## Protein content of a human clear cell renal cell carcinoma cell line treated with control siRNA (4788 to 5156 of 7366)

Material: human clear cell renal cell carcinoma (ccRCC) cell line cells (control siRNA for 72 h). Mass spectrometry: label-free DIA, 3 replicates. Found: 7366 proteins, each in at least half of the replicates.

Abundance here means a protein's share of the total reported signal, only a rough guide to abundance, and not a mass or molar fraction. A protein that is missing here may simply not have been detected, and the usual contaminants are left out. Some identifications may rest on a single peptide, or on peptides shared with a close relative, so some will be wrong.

rank	symbol	protein_id	description	amount (ppm)	detected_in
4788	TOR3A	Q9H497	Torsin-3A	11	3/3
4789	MLST8	Q9BVC4	Target of rapamycin complex subunit LST8	11	3/3
4790	CAMK1/CAMK1D	Q14012	Calcium/calmodulin-dependent protein kinase type 1	11	3/3
4791	RCE1	Q9Y256	CAAX prenyl protease 2	11	3/3
4792	AGO1	Q9UL18	Protein argonaute-1	11	3/3
4793	ZBTB21	Q9ULJ3	Zinc finger and BTB domain-containing protein 21	11	3/3
4794	MT-ND1	P03886	NADH-ubiquinone oxidoreductase chain 1	11	3/3
4795	MPDZ	O75970	Multiple PDZ domain protein	11	3/3
4796	OR4K3	Q96R72	Olfactory receptor 4K3	11	3/3
4797	GPAT4	Q86UL3	Glycerol-3-phosphate acyltransferase 4	11	3/3
4798	ZDHHC5	Q9C0B5	Palmitoyltransferase ZDHHC5	11	3/3
4799	TUBGCP3	Q96CW5	Gamma-tubulin complex component 3	11	3/3
4800	GRAMD1A	Q96CP6	Protein Aster-A	11	3/3
4801	CHD2	O14647	Chromodomain-helicase-DNA-binding protein 2	10	3/3
4802	CLCN5	P51795	H(+)/Cl(-) exchange transporter 5	10	3/3
4803	TTC9C	Q8N5M4	Tetratricopeptide repeat protein 9C	10	3/3
4804	BMP2K	Q9NSY1	BMP-2-inducible protein kinase	10	3/3
4805	NFATC4	Q14934	Nuclear factor of activated T-cells, cytoplasmic 4	10	3/3
4806	GOSR2	O14653	Golgi SNAP receptor complex member 2	10	3/3
4807	RAP2C	Q9Y3L5	Ras-related protein Rap-2c	10	3/3
4808	BCL7C	Q8WUZ0	B-cell CLL/lymphoma 7 protein family member C	10	3/3
4809	UFSP2	Q9NUQ7	Ufm1-specific protease 2	10	3/3
4810	CHM	P24386	Rab proteins geranylgeranyltransferase component A 1	10	3/3
4811	USF1	P22415	Upstream stimulatory factor 1	10	3/3
4812	RAB38	P57729	Ras-related protein Rab-38	10	3/3
4813	ACD	Q96AP0	Adrenocortical dysplasia protein homolog	10	3/3
4814	KCNMA1	Q12791	Calcium-activated potassium channel subunit alpha-1	10	3/3
4815	SPIRE1	Q08AE8	Protein spire homolog 1	10	3/3
4816	PARP2	Q9UGN5	Poly [ADP-ribose] polymerase 2	10	3/3
4817	IGFBP3	P17936	Insulin-like growth factor-binding protein 3	10	3/3
4818	CKLF	Q9UBR5	Chemokine-like factor	10	3/3
4819	INTS10	Q9NVR2	Integrator complex subunit 10	10	3/3
4820	ASMTL	O95671	Probable bifunctional dTTP/UTP pyrophosphatase/methyltransferase protein	10	3/3
4821	AAMDC	Q9H7C9	Mth938 domain-containing protein	10	3/3
4822	HERC2	O95714	E3 ubiquitin-protein ligase HERC2	10	3/3
4823	TSTD1	Q8NFU3	Thiosulfate:glutathione sulfurtransferase	10	3/3
4824	FHL1	Q13642	Four and a half LIM domains protein 1	10	3/3
4825	MB21D2	Q8IYB1	Nucleotidyltransferase MB21D2	10	3/3
4826	COG6	Q9Y2V7	Conserved oligomeric Golgi complex subunit 6	10	3/3
4827	MICU1	Q9BPX6	Calcium uptake protein 1, mitochondrial	10	3/3
4828	RNASEH2B	Q5TBB1	Ribonuclease H2 subunit B	10	3/3
4829	SFXN2	Q96NB2	Sideroflexin-2	10	3/3
4830	C1orf52	Q8N6N3	UPF0690 protein C1orf52	10	3/3
4831	CES2	O00748	Cocaine esterase	10	3/3
4832	ZMIZ2/ZMIZ1	Q8NF64	Zinc finger MIZ domain-containing protein 2	10	3/3
4833	MTA1	Q13330	Metastasis-associated protein MTA1	10	3/3
4834	C1orf50	Q9BV19	Uncharacterized protein C1orf50	10	3/3
4835	CKS2	P33552	Cyclin-dependent kinases regulatory subunit 2	10	3/3
4836	PNISR	Q8TF01	Arginine/serine-rich protein PNISR	10	3/3
4837	FYTTD1	Q96QD9	UAP56-interacting factor	10	3/3
4838	SMAGP	Q0VAQ4	Small cell adhesion glycoprotein	10	3/3
4839	A9Z1Z3	A9Z1Z3		10	3/3
4840	HPS6	Q86YV9	BLOC-2 complex member HPS6	10	3/3
4841	NLRP2	Q9NX02	NACHT, LRR and PYD domains-containing protein 2	10	3/3
4842	COG3	Q96JB2	Conserved oligomeric Golgi complex subunit 3	10	3/3
4843	METTL13	Q8N6R0	eEF1A lysine and N-terminal methyltransferase	10	3/3
4844	CUX1	P39880	Homeobox protein cut-like 1	10	3/3
4845	NEPRO	Q6NW34	Nucleolus and neural progenitor protein	10	3/3
4846	ADH7	P40394	All-trans-retinol dehydrogenase [NAD(+)] ADH7	10	3/3
4847	HLTF	Q14527	Helicase-like transcription factor	10	3/3
4848	SECTM1	Q8WVN6	Secreted and transmembrane protein 1	10	3/3
4849	PCF11	O94913	Pre-mRNA cleavage complex 2 protein Pcf11	10	3/3
4850	MGME1	Q9BQP7	Mitochondrial genome maintenance exonuclease 1	10	3/3
4851	ATPAF2	Q8N5M1	ATP synthase mitochondrial F1 complex assembly factor 2	10	3/3
4852	CD276	Q5ZPR3	CD276 antigen	10	3/3
4853	TMEM63A	O94886	Mechanosensitive cation channel TMEM63A	10	3/3
4854	HSP90AA4P	Q58FG1	Putative heat shock protein HSP 90-alpha A4	10	3/3
4855	INTS4	Q96HW7	Integrator complex subunit 4	10	3/3
4856	RCC1L	Q96I51	RCC1-like G exchanging factor-like protein	10	3/3
4857	NR2C2AP	Q86WQ0	Nuclear receptor 2C2-associated protein	10	3/3
4858	APBB2	Q92870	Amyloid beta precursor protein binding family B member 2	10	3/3
4859	ACTA1	P68133	Actin, alpha skeletal muscle	10	3/3
4860	RPUSD2	Q8IZ73	Pseudouridylate synthase RPUSD2	10	3/3
4861	NDUFAF7	Q7L592	Protein arginine methyltransferase NDUFAF7, mitochondrial	10	3/3
4862	F10	P00742	Coagulation factor X	10	3/3
4863	CNPY4	Q8N129	Protein canopy homolog 4	10	3/3
4864	SAC3D1	A6NKF1	SAC3 domain-containing protein 1	10	3/3
4865	APBB1/APBB2	O00213	Amyloid beta precursor protein binding family B member 1	10	3/3
4866	STAG2	Q8N3U4	Cohesin subunit SA-2	10	3/3
4867	CFAP36	Q96G28	Cilia- and flagella-associated protein 36	10	3/3
4868	IPO13	O94829	Importin-13	10	3/3
4869	FNTB	P49356	Protein farnesyltransferase subunit beta	10	3/3
4870	SLC4A7	Q9Y6M7	Sodium bicarbonate cotransporter 3	10	3/3
4871	NLRP10	Q86W26	NACHT, LRR and PYD domains-containing protein 10	10	3/3
4872	KIF23	Q02241	Kinesin-like protein KIF23	10	3/3
4873	MIF4GD	A9UHW6	MIF4G domain-containing protein	10	3/3
4874	FADS3	Q9Y5Q0	Fatty acid desaturase 3	10	3/3
4875	HSCB	Q8IWL3	Iron-sulfur cluster co-chaperone protein HscB	10	3/3
4876	CAVIN3	Q969G5	Caveolae-associated protein 3	10	3/3
4877	PANK2/PANK3	Q9BZ23	Pantothenate kinase 2, mitochondrial	10	3/3
4878	SEC22A	Q96IW7	Vesicle-trafficking protein SEC22a	10	3/3
4879	KIAA1143	Q96AT1	Uncharacterized protein KIAA1143	10	3/3
4880	DMAP1	Q9NPF5	DNA methyltransferase 1-associated protein 1	10	3/3
4881	MBD1	Q9UIS9	Methyl-CpG-binding domain protein 1	10	3/3
4882	TARBP2	Q15633	RISC-loading complex subunit TARBP2	10	3/3
4883	ALG2	Q9H553	Alpha-1,3/1,6-mannosyltransferase ALG2	10	3/3
4884	PTDSS1	P48651	Phosphatidylserine synthase 1	10	3/3
4885	PRRC2B	Q5JSZ5	Protein PRRC2B	10	3/3
4886	ALPL	P05186	Alkaline phosphatase, tissue-nonspecific isozyme	10	3/3
4887	KDM4B	O94953	Lysine-specific demethylase 4B	10	3/3
4888	NAA40	Q86UY6	N-alpha-acetyltransferase 40	10	3/3
4889	ICMT	O60725	Protein-S-isoprenylcysteine O-methyltransferase	10	3/3
4890	MIOS	Q9NXC5	GATOR2 complex protein MIOS	10	3/3
4891	GLE1	Q53GS7	mRNA export factor GLE1	10	3/3
4892	PACC1	Q9H813	Proton-activated chloride channel	10	3/3
4893	ABCC4	O15439	ATP-binding cassette sub-family C member 4	10	3/3
4894	IRAK1	P51617	Interleukin-1 receptor-associated kinase 1	10	3/3
4895	LDAH	Q9H6V9	Lipid droplet-associated hydrolase	10	3/3
4896	SYS1	Q8N2H4	Protein SYS1 homolog	10	3/3
4897	CCDC97	Q96F63	Coiled-coil domain-containing protein 97	10	3/3
4898	MALT1	Q9UDY8	Mucosa-associated lymphoid tissue lymphoma translocation protein 1	10	3/3
4899	TGFBRAP1	Q8WUH2	Transforming growth factor-beta receptor-associated protein 1	10	3/3
4900	POLG	P54098	DNA polymerase subunit gamma-1	10	3/3
4901	TCF12	Q99081	Transcription factor 12	10	3/3
4902	HDAC6	Q9UBN7	Protein deacetylase HDAC6	10	3/3
4903	PDE4DIP	Q5VU43	Myomegalin	10	3/3
4904	OAS2	P29728	2'-5'-oligoadenylate synthase 2	9.9	3/3
4905	USP34	Q70CQ2	Ubiquitin carboxyl-terminal hydrolase 34	9.9	3/3
4906	SLC6A6	P31641	Sodium- and chloride-dependent taurine transporter	9.9	3/3
4907	KIF2C	Q99661	Kinesin-like protein KIF2C	9.9	3/3
4908	FIBP	O43427	Acidic fibroblast growth factor intracellular-binding protein	9.9	3/3
4909	COX16	Q9P0S2	Cytochrome c oxidase assembly protein COX16 homolog, mitochondrial	9.9	3/3
4910	RELCH	Q9P260	RAB11-binding protein RELCH	9.9	3/3
4911	AP1G2	O75843	AP-1 complex subunit gamma-like 2	9.9	3/3
4912	GAS6	Q14393	Growth arrest-specific protein 6	9.9	3/3
4913	NAB2	Q15742	NGFI-A-binding protein 2	9.9	3/3
4914	MRPL10	Q7Z7H8	Large ribosomal subunit protein uL10m	9.9	3/3
4915	MED21	Q13503	Mediator of RNA polymerase II transcription subunit 21	9.9	3/3
4916	MMADHC	Q9H3L0	Cobalamin trafficking protein CblD	9.8	3/3
4917	NAA38	Q9BRA0	N-alpha-acetyltransferase 38, NatC auxiliary subunit	9.8	3/3
4918	CYLD	Q9NQC7	Ubiquitin carboxyl-terminal hydrolase CYLD	9.8	3/3
4919	WDR37	Q9Y2I8	WD repeat-containing protein 37	9.8	3/3
4920	TPRG1L	Q5T0D9	Tumor protein p63-regulated gene 1-like protein	9.8	3/3
4921	SNX16	P57768	Sorting nexin-16	9.8	3/3
4922	MTA3	Q9BTC8	Metastasis-associated protein MTA3	9.8	3/3
4923	IPO11	Q9UI26	Importin-11	9.8	3/3
4924	INTS5	Q6P9B9	Integrator complex subunit 5	9.8	3/3
4925	TRNAU1AP	Q9NX07	tRNA selenocysteine 1-associated protein 1	9.8	3/3
4926	ORC2	Q13416	Origin recognition complex subunit 2	9.8	3/3
4927	BET1L	Q9NYM9	BET1-like protein	9.8	3/3
4928	MIDEAS	Q6PJG2	Mitotic deacetylase-associated SANT domain protein	9.8	3/3
4929	PRKAR2B	P31323	cAMP-dependent protein kinase type II-beta regulatory subunit	9.8	3/3
4930	TOX3/TOX4	O15405	TOX high mobility group box family member 3	9.8	3/3
4931	CACNA2D1	P54289	Voltage-dependent calcium channel subunit alpha-2/delta-1	9.7	3/3
4932	JUP/CTNNB1	P14923	Junction plakoglobin	9.7	3/3
4933	PRKD3/PRKD1/PRKD2	O94806	Serine/threonine-protein kinase D3	9.7	3/3
4934	RACGAP1	Q9H0H5	Rac GTPase-activating protein 1	9.7	3/3
4935	FARP1	Q9Y4F1	FERM, ARHGEF and pleckstrin domain-containing protein 1	9.7	3/3
4936	PLEKHO2	Q8TD55	Pleckstrin homology domain-containing family O member 2	9.7	3/3
4937	AFF4	Q9UHB7	AF4/FMR2 family member 4	9.7	3/3
4938	ANAPC1	Q9H1A4	Anaphase-promoting complex subunit 1	9.7	3/3
4939	INTS7	Q9NVH2	Integrator complex subunit 7	9.7	3/3
4940	TBCEL	Q5QJ74	Tubulin-specific chaperone cofactor E-like protein	9.7	3/3
4941	TTC21A	Q8NDW8	Tetratricopeptide repeat protein 21A	9.7	3/3
4942	ZC3H7A	Q8IWR0	Zinc finger CCCH domain-containing protein 7A	9.7	3/3
4943	TMLHE	Q9NVH6	Trimethyllysine dioxygenase, mitochondrial	9.7	3/3
4944	RXRB	P28702	Retinoic acid receptor RXR-beta	9.7	3/3
4945	GINS1	Q14691	DNA replication complex GINS protein PSF1	9.7	3/3
4946	TVP23B	Q9NYZ1	Golgi apparatus membrane protein TVP23 homolog B	9.7	3/3
4947	NF1	P21359	Neurofibromin	9.7	3/3
4948	VIRMA	Q69YN4	Protein virilizer homolog	9.7	3/3
4949	APOBEC3B	Q9UH17	DNA dC->dU-editing enzyme APOBEC-3B	9.7	3/3
4950	WDR13	Q9H1Z4	WD repeat-containing protein 13	9.6	3/3
4951	RANGRF	Q9HD47	Ran guanine nucleotide release factor	9.6	3/3
4952	STARD3	Q14849	StAR-related lipid transfer protein 3	9.6	3/3
4953	TRIM44	Q96DX7	Tripartite motif-containing protein 44	9.6	3/3
4954	BNIP3	Q12983	BCL2/adenovirus E1B 19 kDa protein-interacting protein 3	9.6	3/3
4955	TMEM120A	Q9BXJ8	Transmembrane protein 120A	9.6	3/3
4956	PLEKHA1	Q9HB21	Pleckstrin homology domain-containing family A member 1	9.6	3/3
4957	ADD2	P35612	Beta-adducin	9.6	3/3
4958	CAMK2G/CAMK2D	Q13555	Calcium/calmodulin-dependent protein kinase type II subunit gamma	9.6	3/3
4959	RAB22A	Q9UL26	Ras-related protein Rab-22A	9.6	3/3
4960	SIPA1L3	O60292	Signal-induced proliferation-associated 1-like protein 3	9.6	3/3
4961	SAT2	Q96F10	Thialysine N-epsilon-acetyltransferase	9.6	3/3
4962	SLC12A9	Q9BXP2	Solute carrier family 12 member 9	9.6	3/3
4963	OBSCN	Q5VST9	Obscurin	9.6	3/3
4964	LYRM2	Q9NU23	LYR motif-containing protein 2	9.6	3/3
4965	HEATR3	Q7Z4Q2	HEAT repeat-containing protein 3	9.6	3/3
4966	SH3PXD2B	A1X283	SH3 and PX domain-containing protein 2B	9.6	3/3
4967	BSDC1	Q9NW68	BSD domain-containing protein 1	9.5	3/3
4968	BRD8	Q9H0E9	Bromodomain-containing protein 8	9.5	3/3
4969	SLC17A5	Q9NRA2	Sialin	9.5	3/3
4970	AFDN	P55196	Afadin	9.5	3/3
4971	CIP2A	Q8TCG1	Protein CIP2A	9.5	3/3
4972	MRPL35	Q9NZE8	Large ribosomal subunit protein bL35m	9.5	3/3
4973	HIP1R	O75146	Huntingtin-interacting protein 1-related protein	9.5	3/3
4974	EMC10	Q5UCC4	ER membrane protein complex subunit 10	9.5	3/3
4975	COX11	Q9Y6N1	Cytochrome c oxidase assembly protein COX11, mitochondrial	9.5	3/3
4976	MZT2B	Q6NZ67	Mitotic-spindle organizing protein 2B	9.5	3/3
4977	VLDLR	P98155	Very low-density lipoprotein receptor	9.5	3/3
4978	RNF220	Q5VTB9	E3 ubiquitin-protein ligase RNF220	9.5	3/3
4979	COG7	P83436	Conserved oligomeric Golgi complex subunit 7	9.5	3/3
4980	EPDR1	Q9UM22	Mammalian ependymin-related protein 1	9.5	2/3
4981	YES1/SRC	P07947	Tyrosine-protein kinase Yes	9.5	3/3
4982	ARHGEF10	O15013	Rho guanine nucleotide exchange factor 10	9.5	3/3
4983	ALDH5A1	P51649	Succinate-semialdehyde dehydrogenase, mitochondrial	9.5	3/3
4984	CEP55	Q53EZ4	Centrosomal protein of 55 kDa	9.5	3/3
4985	RND3	P61587	Rho-related GTP-binding protein RhoE	9.5	3/3
4986	UACA	Q9BZF9	Uveal autoantigen with coiled-coil domains and ankyrin repeats	9.5	3/3
4987	FLCN	Q8NFG4	Folliculin	9.5	3/3
4988	RGS20	O76081	Regulator of G-protein signaling 20	9.5	3/3
4989	PIP5K1A	Q99755	Phosphatidylinositol 4-phosphate 5-kinase type-1 alpha	9.5	3/3
4990	GOLGA8R	I6L899	Golgin subfamily A member 8R	9.5	3/3
4991	WWTR1	Q9GZV5	WW domain-containing transcription regulator protein 1	9.4	3/3
4992	C1D	Q13901	Nuclear nucleic acid-binding protein C1D	9.4	2/3
4993	SLC15A4	Q8N697	Solute carrier family 15 member 4	9.4	3/3
4994	C2orf69	Q8N8R5	Mitochondrial protein C2orf69	9.4	3/3
4995	MAZ/PATZ1	P56270	Myc-associated zinc finger protein	9.4	3/3
4996	AKT3	Q9Y243	RAC-gamma serine/threonine-protein kinase	9.4	3/3
4997	PKD2	Q13563	Polycystin-2	9.4	3/3
4998	MIGA1	Q8NAN2	Mitoguardin 1	9.4	3/3
4999	ACBD6	Q9BR61	Acyl-CoA-binding domain-containing protein 6	9.4	3/3
5000	SLC29A1	Q99808	Equilibrative nucleoside transporter 1	9.4	3/3
5001	RAB12	Q6IQ22	Ras-related protein Rab-12	9.4	3/3
5002	MORC3	Q14149	MORC family CW-type zinc finger protein 3	9.4	3/3
5003	MXRA8	Q9BRK3	Matrix remodeling-associated protein 8	9.4	3/3
5004	KCTD4	Q8WVF5	BTB/POZ domain-containing protein KCTD4	9.4	3/3
5005	SEC14L2	O76054	SEC14-like protein 2	9.4	3/3
5006	FAM32A	Q9Y421	Protein FAM32A	9.4	3/3
5007	CCDC90B	Q9GZT6	Coiled-coil domain-containing protein 90B, mitochondrial	9.4	3/3
5008	PHF14	O94880	PHD finger protein 14	9.4	3/3
5009	ANAPC4	Q9UJX5	Anaphase-promoting complex subunit 4	9.4	3/3
5010	TUT1	Q9H6E5	Speckle targeted PIP5K1A-regulated poly(A) polymerase	9.4	3/3
5011	LTBR	P36941	Tumor necrosis factor receptor superfamily member 3	9.4	3/3
5012	NSRP1	Q9H0G5	Nuclear speckle splicing regulatory protein 1	9.4	3/3
5013	GNB4	Q9HAV0	Guanine nucleotide-binding protein subunit beta-4	9.4	3/3
5014	VPS35L	Q7Z3J2	VPS35 endosomal protein-sorting factor-like	9.4	3/3
5015	ANTXR2/ANTXR1	P58335	Anthrax toxin receptor 2	9.3	3/3
5016	FAM3A	P98173	Protein FAM3A	9.3	3/3
5017	BICD2/BICD1	Q8TD16	Protein bicaudal D homolog 2	9.3	3/3
5018	ERCC5	P28715	DNA excision repair protein ERCC-5	9.3	3/3
5019	PTP4A2	Q12974	Protein tyrosine phosphatase type IVA 2	9.3	3/3
5020	SOS1	Q07889	Son of sevenless homolog 1	9.3	3/3
5021	MTCL2	O94964	Microtubule cross-linking factor 2	9.3	3/3
5022	ACY1	Q03154	Aminoacylase-1	9.3	3/3
5023	CD99	P14209	CD99 antigen	9.3	3/3
5024	DVL1	O14640	Segment polarity protein dishevelled homolog DVL-1	9.3	3/3
5025	PIP4K2B	P78356	Phosphatidylinositol 5-phosphate 4-kinase type-2 beta	9.3	3/3
5026	GOLGA2	Q08379	Golgin subfamily A member 2	9.3	3/3
5027	KIF7	Q2M1P5	Kinesin-like protein KIF7	9.3	3/3
5028	PIP4P1	Q86T03	Type 1 phosphatidylinositol 4,5-bisphosphate 4-phosphatase	9.3	3/3
5029	TMBIM6	P55061	Bax inhibitor 1	9.2	3/3
5030	ZCRB1	Q8TBF4	Zinc finger CCHC-type and RNA-binding motif-containing protein 1	9.2	3/3
5031	WDR45	Q9Y484	WD repeat domain phosphoinositide-interacting protein 4	9.2	3/3
5032	COMTD1	Q86VU5	Catechol O-methyltransferase domain-containing protein 1	9.2	3/3
5033	MED19	A0JLT2	Mediator of RNA polymerase II transcription subunit 19	9.2	3/3
5034	SPG21	Q9NZD8	Maspardin	9.2	3/3
5035	SYF2	O95926	Pre-mRNA-splicing factor SYF2	9.2	3/3
5036	MAPKAPK2/MAPKAPK3	P49137	MAP kinase-activated protein kinase 2	9.2	3/3
5037	CACTIN	Q8WUQ7	Splicing factor Cactin	9.2	3/3
5038	REEP3	Q6NUK4	Receptor expression-enhancing protein 3	9.1	3/3
5039	TRIM33	Q9UPN9	E3 ubiquitin-protein ligase TRIM33	9.1	3/3
5040	DOCK1/DOCK5	Q14185	Dedicator of cytokinesis protein 1	9.1	3/3
5041	ISCA1	Q9BUE6	Iron-sulfur cluster assembly 1 homolog, mitochondrial	9.1	3/3
5042	RCCD1	A6NED2	RCC1 domain-containing protein 1	9.1	3/3
5043	TIMM29	Q9BSF4	Mitochondrial import inner membrane translocase subunit Tim29	9.1	3/3
5044	RNASEH1	O60930	Ribonuclease H1	9.1	3/3
5045	DAG1	Q14118	Dystroglycan 1	9.1	3/3
5046	GCA	P28676	Grancalcin	9.1	3/3
5047	DNAJC30	Q96LL9	DnaJ homolog subfamily C member 30, mitochondrial	9.1	3/3
5048	REEP4	Q9H6H4	Receptor expression-enhancing protein 4	9.1	3/3
5049	BCL9	O00512	B-cell CLL/lymphoma 9 protein	9.1	3/3
5050	PI4KA	P42356	Phosphatidylinositol 4-kinase alpha	9.1	3/3
5051	ABL1/ABL2	P00519	Tyrosine-protein kinase ABL1	9.1	3/3
5052	SERPINB8	P50452	Serpin B8	9.1	3/3
5053	RANBP10	Q6VN20	Ran-binding protein 10	9.1	3/3
5054	PPHLN1	Q8NEY8	Periphilin-1	9.1	3/3
5055	BCR	P11274	Breakpoint cluster region protein	9.1	3/3
5056	RNF114	Q9Y508	E3 ubiquitin-protein ligase RNF114	9.1	3/3
5057	ATP13A3	Q9H7F0	Polyamine-transporting ATPase 13A3	9.1	3/3
5058	EIF4ENIF1	Q9NRA8	Eukaryotic translation initiation factor 4E transporter	9.1	3/3
5059	PMF1	Q6P1K2	Polyamine-modulated factor 1	9	3/3
5060	ZNF318	Q5VUA4	Zinc finger protein 318	9	3/3
5061	TAF2	Q6P1X5	Transcription initiation factor TFIID subunit 2	9	3/3
5062	ASRGL1	Q7L266	Isoaspartyl peptidase/L-asparaginase	9	3/3
5063	SERPINB2	P05120	Plasminogen activator inhibitor 2	9	3/3
5064	F13A1	P00488	Coagulation factor XIII A chain	9	3/3
5065	FAM120B	Q96EK7	Constitutive coactivator of peroxisome proliferator-activated receptor gamma	9	3/3
5066	ACAD10	Q6JQN1	Acyl-CoA dehydrogenase family member 10	9	3/3
5067	NDUFAF1	Q9Y375	Complex I intermediate-associated protein 30, mitochondrial	9	3/3
5068	RFC1	P35251	Replication factor C subunit 1	9	3/3
5069	FARS2	O95363	Phenylalanine--tRNA ligase, mitochondrial	9	3/3
5070	PGS1	Q32NB8	CDP-diacylglycerol--glycerol-3-phosphate 3-phosphatidyltransferase, mitochondrial	9	3/3
5071	ATP6V0A2	Q9Y487	V-type proton ATPase 116 kDa subunit a 2	9	3/3
5072	STAT5A/STAT5B	P42229	Signal transducer and activator of transcription 5A	9	3/3
5073	ZFYVE1	Q9HBF4	Zinc finger FYVE domain-containing protein 1	9	3/3
5074	NSMCE3	Q96MG7	Non-structural maintenance of chromosomes element 3 homolog	9	3/3
5075	OSBPL10	Q9BXB5	Oxysterol-binding protein-related protein 10	9	3/3
5076	USP16	Q9Y5T5	Ubiquitin carboxyl-terminal hydrolase 16	9	3/3
5077	ZNF787	Q6DD87	Zinc finger protein 787	9	3/3
5078	ZBTB8OS	Q8IWT0	Protein archease	8.9	3/3
5079	NIPBL	Q6KC79	Nipped-B-like protein	8.9	3/3
5080	HDAC7	Q8WUI4	Histone deacetylase 7	8.9	3/3
5081	SP110	Q9HB58	Sp110 nuclear body protein	8.9	3/3
5082	TAF6	P49848	Transcription initiation factor TFIID subunit 6	8.9	3/3
5083	IPO8	O15397	Importin-8	8.9	3/3
5084	DSCC1	Q9BVC3	Sister chromatid cohesion protein DCC1	8.9	3/3
5085	FBXW11	Q9UKB1	F-box/WD repeat-containing protein 11	8.9	3/3
5086	DGLUCY	Q7Z3D6	D-glutamate cyclase, mitochondrial	8.9	3/3
5087	KRTCAP2	Q8N6L1	Dolichyl-diphosphooligosaccharide--protein glycosyltransferase subunit KCP2	8.9	3/3
5088	AP4E1	Q9UPM8	AP-4 complex subunit epsilon-1	8.9	3/3
5089	PPP2R5A	Q15172	Serine/threonine-protein phosphatase 2A 56 kDa regulatory subunit alpha isoform	8.9	3/3
5090	PRXL2C	Q7RTV5	Peroxiredoxin-like 2C	8.9	3/3
5091	MYO1F/MYO1E	O00160	Unconventional myosin-If	8.9	3/3
5092	HLCS	P50747	Biotin--protein ligase	8.9	3/3
5093	MCCC1	Q96RQ3	Methylcrotonoyl-CoA carboxylase subunit alpha, mitochondrial	8.9	3/3
5094	PCLAF	Q15004	PCNA-associated factor	8.9	3/3
5095	PHF8	Q9UPP1	Histone lysine demethylase PHF8	8.9	3/3
5096	GALC	P54803	Galactocerebrosidase	8.8	3/3
5097	FADD	Q13158	FAS-associated death domain protein	8.8	3/3
5098	MED29	Q9NX70	Mediator of RNA polymerase II transcription subunit 29	8.8	3/3
5099	BRAF	P15056	Serine/threonine-protein kinase B-raf	8.8	3/3
5100	MAGED1	Q9Y5V3	Melanoma-associated antigen D1	8.8	3/3
5101	SPCS1	Q9Y6A9	Signal peptidase complex subunit 1	8.8	3/3
5102	VHL	P40337	von Hippel-Lindau disease tumor suppressor	8.8	3/3
5103	GTPBP2	Q9BX10	GTP-binding protein 2	8.8	3/3
5104	EHBP1	Q8NDI1	EH domain-binding protein 1	8.8	3/3
5105	RALBP1	Q15311	RalA-binding protein 1	8.8	3/3
5106	ISG20	Q96AZ6	Interferon-stimulated gene 20 kDa protein	8.8	3/3
5107	PRKCG/PRKCA	P05129	Protein kinase C gamma type	8.8	3/3
5108	TRRAP	Q9Y4A5	Transformation/transcription domain-associated protein	8.8	3/3
5109	MYO5B/MYO5A	Q9ULV0	Unconventional myosin-Vb	8.8	3/3
5110	STARD7	Q9NQZ5	StAR-related lipid transfer protein 7, mitochondrial	8.8	3/3
5111	MKLN1	Q9UL63	Muskelin	8.8	3/3
5112	AFAP1L2	Q8N4X5	Actin filament-associated protein 1-like 2	8.8	3/3
5113	DHTKD1	Q96HY7	2-oxoadipate dehydrogenase complex component E1	8.8	3/3
5114	WDSUB1	Q8N9V3	WD repeat, SAM and U-box domain-containing protein 1	8.8	3/3
5115	MORF4L1	Q9UBU8	Mortality factor 4-like protein 1	8.8	3/3
5116	TMEM184C	Q9NVA4	Transmembrane protein 184C	8.8	3/3
5117	SP140L	Q9H930	Nuclear body protein SP140-like protein	8.7	3/3
5118	NTAN1	Q96AB6	Protein N-terminal asparagine amidohydrolase	8.7	3/3
5119	GRB10	Q13322	Growth factor receptor-bound protein 10	8.7	3/3
5120	NFKBIE	O00221	NF-kappa-B inhibitor epsilon	8.7	3/3
5121	TMEM35B	Q8NCS4	Transmembrane protein 35B	8.7	3/3
5122	UNG	P13051	Uracil-DNA glycosylase	8.7	3/3
5123	ZNF281	Q9Y2X9	Zinc finger protein 281	8.7	3/3
5124	TRMT61B	Q9BVS5	tRNA (adenine(58)-N(1))-methyltransferase, mitochondrial	8.7	3/3
5125	PKIG	Q9Y2B9	cAMP-dependent protein kinase inhibitor gamma	8.7	3/3
5126	MRPL57	Q9BQC6	Large ribosomal subunit protein mL63	8.7	3/3
5127	ACADS	P16219	Short-chain specific acyl-CoA dehydrogenase, mitochondrial	8.7	3/3
5128	FAM118B	Q9BPY3	Protein FAM118B	8.7	3/3
5129	NSMCE4A	Q9NXX6	Non-structural maintenance of chromosomes element 4 homolog A	8.7	3/3
5130	SLC12A2	P55011	Solute carrier family 12 member 2	8.7	3/3
5131	GLMP	Q8WWB7	Glycosylated lysosomal membrane protein	8.6	3/3
5132	COX14	Q96I36	Cytochrome c oxidase assembly protein COX14	8.6	3/3
5133	CDC42EP4	Q9H3Q1	Cdc42 effector protein 4	8.6	3/3
5134	HCFC2	Q9Y5Z7	Host cell factor 2	8.6	3/3
5135	SYNE2	Q8WXH0	Nesprin-2	8.6	3/3
5136	CEP350	Q5VT06	Centrosome-associated protein 350	8.6	3/3
5137	COQ8A	Q8NI60	Atypical kinase COQ8A, mitochondrial	8.6	3/3
5138	VPS26C	O14972	Vacuolar protein sorting-associated protein 26C	8.6	3/3
5139	CDCA3	Q99618	Cell division cycle-associated protein 3	8.6	3/3
5140	COPZ2	Q9P299	Coatomer subunit zeta-2	8.6	3/3
5141	ARRB2	P32121	Beta-arrestin-2	8.6	3/3
5142	MRPL33	O75394	Large ribosomal subunit protein bL33m	8.6	3/3
5143	HAUS8	Q9BT25	HAUS augmin-like complex subunit 8	8.6	3/3
5144	PAXBP1	Q9Y5B6	PAX3- and PAX7-binding protein 1	8.6	3/3
5145	MAN2B2	Q9Y2E5	Epididymis-specific alpha-mannosidase	8.6	3/3
5146	GPN3	Q9UHW5	GPN-loop GTPase 3	8.6	3/3
5147	TFE3	P19532	Transcription factor E3	8.6	3/3
5148	CD82	P27701	CD82 antigen	8.6	3/3
5149	SLC37A4	O43826	Glucose-6-phosphate exchanger SLC37A4	8.6	3/3
5150	MYO19	Q96H55	Unconventional myosin-XIX	8.6	3/3
5151	TOR4A	Q9NXH8	Torsin-4A	8.5	3/3
5152	SLC25A32	Q9H2D1	Solute carrier family 25 member 32	8.5	3/3
5153	ALAS1	P13196	5-aminolevulinate synthase, non-specific, mitochondrial	8.5	3/3
5154	IBA57	Q5T440	Iron-sulfur cluster assembly factor IBA57, mitochondrial	8.5	3/3
5155	LMF1	Q96S06	Lipase maturation factor 1	8.5	3/3
5156	ZFAND5	O76080	AN1-type zinc finger protein 5	8.5	3/3